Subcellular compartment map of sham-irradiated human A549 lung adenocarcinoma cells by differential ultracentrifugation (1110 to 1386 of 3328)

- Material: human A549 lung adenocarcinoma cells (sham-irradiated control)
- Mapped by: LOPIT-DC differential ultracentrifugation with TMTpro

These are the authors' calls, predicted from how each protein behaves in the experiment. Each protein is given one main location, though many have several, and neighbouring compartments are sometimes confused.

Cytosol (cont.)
SLK (STE20-like serine/threonine-protein kinase); SMAP (Small acidic protein); SMOX (Spermine oxidase); SMS (Spermine synthase); SMYD5 (Protein-lysine N-trimethyltransferase SMYD5); SNX12 (Sorting nexin-12): annotated in UniProt as membrane; SNX15 (Sorting nexin-15); SNX18 (Sorting nexin-18); SORD (Sorbitol dehydrogenase): annotated in UniProt as mitochondrion and cell projection; SPAG7 (Sperm-associated antigen 7): annotated in UniProt as nucleus; SPAG9 (C-Jun-amino-terminal kinase-interacting protein 4); SPR (Sepiapterin reductase); SQSTM1 (Sequestosome-1); SRA1 (Steroid receptor RNA activator 1); SRI (Sorcin); SRM (Spermidine synthase); SRRM2 (Serine/arginine repetitive matrix protein 2): annotated in UniProt as nucleus.
SRSF2 (Serine/arginine-rich splicing factor 2): annotated in UniProt as nucleus and nucleoplasm; SRXN1 (Sulfiredoxin-1); SSB (Lupus La protein): annotated in UniProt as nucleus; SSH1 (Protein phosphatase Slingshot homolog 1); SSH3 (Protein phosphatase Slingshot homolog 3); SSRP1 (FACT complex subunit SSRP1): annotated in UniProt as nucleus and nucleolus; SSU72 (RNA polymerase II subunit A C-terminal domain phosphatase SSU72); ST13 (Hsc70-interacting protein); STAMBP (STAM-binding protein); STAT1 (Signal transducer and activator of transcription 1-alpha/beta); STAT3 (Signal transducer and activator of transcription 3); STAT5B (Signal transducer and activator of transcription 5B); STIP1 (Stress-induced-phosphoprotein 1); STK39 (STE20/SPS1-related proline-alanine-rich protein kinase); STK4 (Serine/threonine-protein kinase 4); STMN1 (Stathmin); STUB1 (E3 ubiquitin-protein ligase CHIP).
STXBP4 (Syntaxin-binding protein 4); SUB1 (Activated RNA polymerase II transcriptional coactivator p15): annotated in UniProt as nucleus; SUGT1 (Protein SGT1 homolog); SULT1A3 (Sulfotransferase 1A3); SUPT4H1 (Transcription elongation factor SPT4): annotated in UniProt as nucleus; SUPT5H (Transcription elongation factor SPT5): annotated in UniProt as nucleus; SZRD1 (SUZ RNA-binding domain-containing); TAF7 (Transcription initiation factor TFIID subunit 7): annotated in UniProt as nucleus; TAGLN (Transgelin); TAGLN2 (Transgelin-2); TALDO1 (Transaldolase); TARS1 (Threonine--tRNA ligase 1, cytoplasmic); TATDN1 (Deoxyribonuclease TATDN1): annotated in UniProt as nucleus; TAX1BP3 (Tax1-binding protein 3); TBC1D13 (TBC1 domain family member 13); TBC1D15 (TBC1 domain family member 15); TBC1D17 (TBC1 domain family member 17).
TBC1D4 (TBC1 domain family member 4); TBC1D9B (TBC1 domain family member 9B): annotated in UniProt as membrane; TBCA (Tubulin-specific chaperone A); TBCB (Tubulin-folding cofactor B); TBCD (Tubulin-specific chaperone D); TBCE (Tubulin-specific chaperone E); TCEAL3 (Transcription elongation factor A protein-like 3): annotated in UniProt as nucleus; TCEAL4 (Transcription elongation factor A protein-like 4): annotated in UniProt as nucleus; TCP11L1 (T-complex protein 11-like protein 1); TDP2 (Tyrosyl-DNA phosphodiesterase 2); TES (Testin); TFG (Protein TFG): annotated in UniProt as endoplasmic reticulum; TGFB1I1 (Transforming growth factor beta-1-induced transcript 1 protein); TGM2 (Protein-glutamine gamma-glutamyltransferase 2); THADA (tRNA (32-2'-O)-methyltransferase regulator THADA); THOP1 (Thimet oligopeptidase); THUMPD1 (THUMP domain-containing protein 1).
THUMPD3 (tRNA (guanine(6)-N(2))-methyltransferase THUMP3); TIGAR (Fructose-2,6-bisphosphatase TIGAR); TIPRL (TIP41-like protein); TJAP1 (Tight junction-associated protein 1): annotated in UniProt as Golgi and cell junction; TKFC (Triokinase/FMN cyclase); TKT (Transketolase); TLN1 (Talin-1); TMOD3 (Tropomodulin-3); TMSB10 (Thymosin beta-10); TMSB4X (Thymosin beta-4); TNFRSF12A (Tumor necrosis factor receptor superfamily member 12A): annotated in UniProt as membrane; TNPO1 (Transportin-1); TNPO3 (Transportin-3); TOM1 (Target of Myb1 membrane trafficking protein); TP53I3 (Quinone oxidoreductase PIG3); TP53RK (EKC/KEOPS complex subunit TP53RK); TPD52 (Tumor protein D52).
TPD52L2 (Tumor protein D54); TPI1 (Triosephosphate isomerase); TPM1 (Tropomyosin alpha-1 chain); TPM2 (Tropomyosin beta chain); TPM3 (Tropomyosin alpha-3 chain); TPM4 (Tropomyosin alpha-4 chain); TRAF2 (TNF receptor-associated factor 2); TRIM16 (Tripartite motif-containing protein 16); TRIM21 (E3 ubiquitin-protein ligase TRIM21); TRIM38 (E3 ubiquitin-protein ligase TRIM38); TRIM47 (E3 ubiquitin-protein ligase TRIM47); TRIM65 (E3 ubiquitin-protein ligase TRIM65); TRIP13 (Pachytene checkpoint protein 2 homolog); TRMT1 (tRNA (guanine(26)-N(2))-dimethyltransferase); TRMT5 (tRNA (guanine(37)-N(1))-methyltransferase); TRMT6 (tRNA (adenine(58)-N(1))-methyltransferase non-catalytic subunit TRM6): annotated in UniProt as nucleus; TRMT61A (tRNA (adenine(58)-N(1))-methyltransferase catalytic subunit TRMT61A): annotated in UniProt as nucleus.
TRNT1 (CCA tRNA nucleotidyltransferase 1, mitochondrial); TSC22D1 (TSC22 domain family protein 1); TSEN15 (tRNA-splicing endonuclease subunit Sen15): annotated in UniProt as nucleus and nucleolus; TSEN2 (tRNA-splicing endonuclease subunit Sen2): annotated in UniProt as nucleus and nucleolus; TSEN34 (tRNA-splicing endonuclease subunit Sen34): annotated in UniProt as nucleus and nucleolus; TSEN54 (tRNA-splicing endonuclease subunit Sen54): annotated in UniProt as nucleus and nucleolus; TSN (Translin); TSNAX (Translin-associated protein X); TTC1 (Tetratricopeptide repeat protein 1); TTC27 (Tetratricopeptide repeat protein 27); TTC28 (Tetratricopeptide repeat protein 28); TTC4 (Tetratricopeptide repeat protein 4); TTLL12 (Tubulin--tyrosine ligase-like protein 12); TUBA1A (Tubulin alpha-1A chain); TUBA1C (Tubulin alpha-1C chain); TUBA4A (Tubulin alpha-4A chain); TUBAL3 (Tubulin alpha chain-like 3).
TUBB (Tubulin beta chain); TUBB2A (Tubulin beta-2A chain); TUBB3 (Tubulin beta-3 chain); TUBB4A (Tubulin beta-4A chain); TUBB4B (Tubulin beta-4B chain); TUBB6 (Tubulin beta-6 chain); TWF1 (Twinfilin-1); TWF2 (Twinfilin-2); TXNDC17 (Thioredoxin domain-containing protein 17); TXNRD1 (Thioredoxin reductase 1, cytoplasmic); TYMP (Thymidine phosphorylase); UBA1 (Ubiquitin-like modifier-activating enzyme 1); UBA2 (SUMO-activating enzyme subunit 2); UBA3 (NEDD8-activating enzyme E1 catalytic subunit); UBA5 (Ubiquitin-like modifier-activating enzyme 5); UBA6 (Ubiquitin-like modifier-activating enzyme 6); UBE2D1 (Ubiquitin-conjugating enzyme E2 D1).
UBE2D2 (Ubiquitin-conjugating enzyme E2 D2); UBE2G1 (Ubiquitin-conjugating enzyme E2 G1); UBE2H (Ubiquitin-conjugating enzyme E2 H); UBE2K (Ubiquitin-conjugating enzyme E2 K); UBE2L3 (Ubiquitin-conjugating enzyme E2 L3); UBE2M (NEDD8-conjugating enzyme Ubc12); UBE2N (Ubiquitin-conjugating enzyme E2 N); UBE2O ((E3-independent) E2 ubiquitin-conjugating enzyme); UBE2R2 (Ubiquitin-conjugating enzyme E2 R2); UBE2V1 (Ubiquitin-conjugating enzyme E2 variant 1): annotated in UniProt as nucleus; UBE2V2 (Ubiquitin-conjugating enzyme E2 variant 2); UBE2Z (Ubiquitin-conjugating enzyme E2 Z); UBE4B (Ubiquitin conjugation factor E4 B); UBFD1 (Ubiquitin domain-containing protein UBFD1); UBL4A (Ubiquitin-like protein 4A); UBL7 (Ubiquitin-like protein 7); UBLCP1 (Ubiquitin-like domain-containing CTD phosphatase 1): annotated in UniProt as nucleus.
UBQLN1 (Ubiquilin-1); UBQLN2 (Ubiquilin-2); UBQLN4 (Ubiquilin-4); UBR2 (E3 ubiquitin-protein ligase UBR2): annotated in UniProt as nucleus and chromosome; UBR5 (E3 ubiquitin-protein ligase UBR5); UBR7 (Putative E3 ubiquitin-protein ligase UBR7); UBXN1 (UBX domain-containing protein 1); UBXN6 (UBX domain-containing protein 6); UBXN7 (UBX domain-containing protein 7): annotated in UniProt as nucleus; UCHL1 (Ubiquitin carboxyl-terminal hydrolase isozyme L1); UCHL3 (Ubiquitin carboxyl-terminal hydrolase isozyme L3); UCK2 (Uridine-cytidine kinase 2); UEVLD (Ubiquitin-conjugating enzyme E2 variant 3); UFC1 (Ubiquitin-fold modifier-conjugating enzyme 1); UGDH (UDP-glucose 6-dehydrogenase); UGP2 (UTP--glucose-1-phosphate uridylyltransferase); UMAD1 (UBAP1-MVB12-associated (UMA)-domain containing protein 1).
UMPS (Uridine 5'-monophosphate synthase); UNC45A (Protein unc-45 homolog A); URM1 (Ubiquitin-related modifier 1); UROD (Uroporphyrinogen decarboxylase); USO1 (General vesicular transport factor p115); USP11 (Ubiquitin carboxyl-terminal hydrolase 11); USP15 (Ubiquitin carboxyl-terminal hydrolase 15); USP24 (Ubiquitin carboxyl-terminal hydrolase 24); USP25 (Ubiquitin carboxyl-terminal hydrolase 25); USP34 (Ubiquitin carboxyl-terminal hydrolase 34); USP47 (Ubiquitin carboxyl-terminal hydrolase 47); USP5 (Ubiquitin carboxyl-terminal hydrolase 5); USP7 (Ubiquitin carboxyl-terminal hydrolase 7); USP9X (Ubiquitin carboxyl-terminal hydrolase 9X); VAV2 (Guanine nucleotide exchange factor VAV2); VBP1 (Prefoldin subunit 3); VCL (Vinculin).
VCP (Transitional endoplasmic reticulum ATPase); VCPIP1 (Deubiquitinating protein VCPIP1); VPS37A (Vacuolar protein sorting-associated protein 37A): annotated in UniProt as late endosome membrane and nucleus; VPS4A (Vacuolar protein sorting-associated protein 4A); VPS4B (Vacuolar protein sorting-associated protein 4B): annotated in UniProt as late endosome membrane; VTA1 (Vacuolar protein sorting-associated protein VTA1 homolog); WARS1 (Tryptophan--tRNA ligase, cytoplasmic); WBP2 (WW domain-binding protein 2); WBP4 (WW domain-binding protein 4): annotated in UniProt as nucleus; WDHD1 (WD repeat and HMG-box DNA-binding protein 1): annotated in UniProt as nucleus and nucleoplasm; WDR1 (WD repeat-containing protein 1); WDR26 (WD repeat-containing protein 26); WDR4 (tRNA (guanine-N(7)-)-methyltransferase non-catalytic subunit WDR4): annotated in UniProt as nucleus and chromosome; WDR44 (WD repeat-containing protein 44); WDR55 (WD repeat-containing protein 55); WDR77 (Methylosome protein WDR77); WDR81 (WD repeat-containing protein 81).
WNK1 (Serine/threonine-protein kinase WNK1); WRAP53 (Telomerase Cajal body protein 1): annotated in UniProt as nucleus and cajal body; WRNIP1 (ATPase WRNIP1); WWC1 (Protein KIBRA); XIAP (E3 ubiquitin-protein ligase XIAP); XPNPEP1 (Xaa-Pro aminopeptidase 1); XPNPEP3 (Xaa-Pro aminopeptidase 3); XPO1 (Exportin-1); XPO4 (Exportin-4); XPO5 (Exportin-5); XPO7 (Exportin-7); XPOT (Exportin-T); YAP1 (Transcriptional coactivator YAP1); YARS1 (Tyrosine--tRNA ligase, cytoplasmic); YJU2 (Splicing factor YJU2): annotated in UniProt as nucleus; YWHAB (14-3-3 protein beta/alpha); YWHAE (14-3-3 protein epsilon).
YWHAG (14-3-3 protein gamma); YWHAH (14-3-3 protein eta); YWHAQ (14-3-3 protein theta); YWHAZ (14-3-3 protein zeta/delta); ZC3HC1 (Zinc finger C3HC-type protein 1): annotated in UniProt as nucleus; ZFP36L1 (mRNA decay activator protein ZFP36L1); ZFYVE19 (Abscission/NoCut checkpoint regulator); ZNF428 (Zinc finger protein 428); ZNRD2 (Protein ZNRD2); ZPR1 (Zinc finger protein ZPR1); ZRANB2 (Zinc finger Ran-binding domain-containing protein 2): annotated in UniProt as nucleus.

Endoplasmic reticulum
ABCA3 (Phospholipid-transporting ATPase ABCA3): annotated in UniProt as endosome and multivesicular body membrane; ABHD12 (Lysophosphatidylserine lipase ABHD12); ACAD11 (Acyl-CoA dehydrogenase family member 11): annotated in UniProt as peroxisome and mitochondrion; ACSL3 (Fatty acid CoA ligase Acsl3); ADAM17 (Disintegrin and metalloproteinase domain-containing protein 17): annotated in UniProt as cell membrane; ADCY3 (Adenylate cyclase type 3): annotated in UniProt as cell membrane and cytoplasm; ADCY6 (Adenylate cyclase type 6): annotated in UniProt as cell membrane and cell projection; ADPGK (ADP-dependent glucokinase): annotated in UniProt as secreted; AGPAT1 (1-acyl-sn-glycerol-3-phosphate acyltransferase alpha); AGPAT3 (1-acyl-sn-glycerol-3-phosphate acyltransferase gamma); AGR2 (Anterior gradient protein 2 homolog).
AGRN (Agrin): annotated in UniProt as secreted and extracellular space; ALCAM (CD166 antigen): annotated in UniProt as cell membrane and cell projection; ALDH3A2 (Aldehyde dehydrogenase family 3 member A2); ALG1 (Chitobiosyldiphosphodolichol beta-mannosyltransferase); ALG2 (Alpha-1,3/1,6-mannosyltransferase ALG2); ALG5 (Dolichyl-phosphate beta-glucosyltransferase); ALG9 (Alpha-1,2-mannosyltransferase ALG9); AMFR (E3 ubiquitin-protein ligase AMFR); ANKLE2 (Ankyrin repeat and LEM domain-containing protein 2); ANO10 (Anoctamin-10): annotated in UniProt as cell membrane; APLP2 (Amyloid beta precursor like protein 2): annotated in UniProt as cell membrane and nucleus.
APMAP (Adipocyte plasma membrane-associated protein); APP (Amyloid-beta precursor protein); ARF6 (ADP-ribosylation factor 6): annotated in UniProt as cytoplasm and cytosol; ARFGAP1 (ADP-ribosylation factor GTPase-activating protein 1): annotated in UniProt as cytoplasm and Golgi; ARFGAP2 (ADP-ribosylation factor GTPase-activating protein 2): annotated in UniProt as cytoplasm and Golgi; ARFGAP3 (ADP-ribosylation factor GTPase-activating protein 3): annotated in UniProt as cytoplasm and Golgi; ARSL (Arylsulfatase L): annotated in UniProt as Golgi; ARV1 (Protein ARV1); ATP13A1 (Endoplasmic reticulum transmembrane helix translocase); ATP2A2 (Sarcoplasmic/endoplasmic reticulum calcium ATPase 2); ATP6AP1 (V-type proton ATPase subunit S1).
ATP6AP2 (Renin receptor); ATP6V0C (V-type proton ATPase 16 kDa proteolipid subunit c): annotated in UniProt as cytoplasmic vesicle and clathrin-coated vesicle membrane; ATP6V1F (V-type proton ATPase subunit F): annotated in UniProt as cytoplasmic vesicle and secretory vesicle; AUP1 (Lipid droplet-regulating VLDL assembly factor AUP1); B3GLCT (Beta-1,3-glucosyltransferase); BCAP31 (B-cell receptor-associated protein 31); BCL3 (B-cell lymphoma 3 protein): annotated in UniProt as nucleus and cytoplasm; BLOC1S2 (Biogenesis of lysosome-related organelles complex 1 subunit 2): annotated in UniProt as cytoplasm and cytoskeleton; BMPER (BMP-binding endothelial regulator protein): annotated in UniProt as secreted; BOD1 (Biorientation of chromosomes in cell division protein 1): annotated in UniProt as cytoplasm and cytoskeleton; BORCS5 (BLOC-1-related complex subunit 5): annotated in UniProt as lysosome.
BORCS6 (BLOC-1-related complex subunit 6): annotated in UniProt as lysosome.